Small muscular protein (SMPX), Sus scrofa

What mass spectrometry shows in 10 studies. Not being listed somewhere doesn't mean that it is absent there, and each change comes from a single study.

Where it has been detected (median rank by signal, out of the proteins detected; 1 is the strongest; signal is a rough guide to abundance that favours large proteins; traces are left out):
skeletal muscle | no. 56 of 780 (1 study)
skeletal muscle | no. 210 of 1800 (4 studies, 180 to 230)
left ventricle | no. 350 of 5000 (1 study)
longissimus dorsi muscle | no. 370 of 5100 (1 study)
skeletal muscle (thigh) | no. 220 of 1700 (1 study)
skeletal muscle (upper arm) | no. 240 of 1600 (1 study)
triceps brachii muscle | no. 200 of 950 (1 study)
right atrium | no. 470 of 5200 (1 study)
left atrium | no. 480 of 5200 (1 study)
right ventricle | no. 510 of 5000 (1 study)
heart left ventricle | no. 380 of 2400 (2 studies, 370 to 380)
biceps femoris muscle | no. 230 of 910 (1 study)
heart | no. 530 of 1700 (3 studies, 480 to 550)
heart | no. 620 of 1400 (1 study)

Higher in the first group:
6 months vs 0 months old, large-body Lijiang pigs [longissimus dorsi muscle of large-body Lijiang pigs]: 2.2× (n=3)

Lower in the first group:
Duchenne muscular dystrophy model (DMD exon 52 deletion) vs wild type [skeletal muscle (tibialis cranialis) of 3.5-month-old pigs]: 2.3× (n=3)